# SD10554p (Yqy), Drosophila melanogaster

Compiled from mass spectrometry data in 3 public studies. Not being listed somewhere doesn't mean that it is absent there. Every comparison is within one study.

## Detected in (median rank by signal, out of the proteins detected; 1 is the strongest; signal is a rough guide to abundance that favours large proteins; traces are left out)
- larva  #2400 of 5000 (1 study)

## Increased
- POLγ exonuclease-deficient mtDNA mutator vs tamas wild-type control — fat body of third instar Drosophila melanogaster larvae — 1.7-fold (n=4)
- P. entomophila infection (6 h) vs uninfected — dissected guts of adult male Drosophila melanogaster — 1.6-fold (n=5)
- P. entomophila infection (16 h) vs uninfected — dissected guts of adult male Drosophila melanogaster — 1.7-fold (n=5)
- heterozygous atg2 mutation vs mtDNA mutator alone — whole third instar Drosophila melanogaster larvae — 1.8-fold (n=4)
- heterozygous dilp1 mutation vs mtDNA mutator alone — whole third instar Drosophila melanogaster larvae — 1.9-fold (n=4)